== Purine metabolites in human AsPC-1 pancreatic cancer cells treated with gemcitabine ==

AsPC-1 human pancreatic cancer cells were exposed to 50 µM gemcitabine or to DMSO vehicle for 72 hours. A targeted triple-quadrupole assay then measured a small panel of purine metabolites in cell extracts. Gemcitabine is a deoxycytidine analogue: once phosphorylated inside the cell, it inhibits ribonucleotide reductase and stalls DNA synthesis.

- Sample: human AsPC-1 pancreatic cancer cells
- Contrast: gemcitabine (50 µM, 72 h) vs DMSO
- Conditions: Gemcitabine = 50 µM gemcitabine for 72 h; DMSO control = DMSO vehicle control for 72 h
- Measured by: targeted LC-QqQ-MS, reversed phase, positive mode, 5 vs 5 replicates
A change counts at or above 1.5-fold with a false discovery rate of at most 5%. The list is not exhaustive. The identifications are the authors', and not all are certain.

Of 8 compounds tested, 4 were higher and 1 lower in “Gemcitabine” than in “DMSO control”.

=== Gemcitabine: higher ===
compound	fold_change
IMP	3.7x
AMP	2.4x
cAMP	1.7x
Adenosine	1.6x

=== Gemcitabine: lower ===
compound	fold_change
2'-Deoxyadenosine	4.9x

IMP, AMP, cAMP and adenosine are higher in treated cells, and 2'-deoxyadenosine is lower. The drop in the deoxynucleoside fits gemcitabine's block on ribonucleotide reductase, which limits deoxynucleotide supply. Only a handful of purines were measured, so the panel says nothing about the wider metabolome.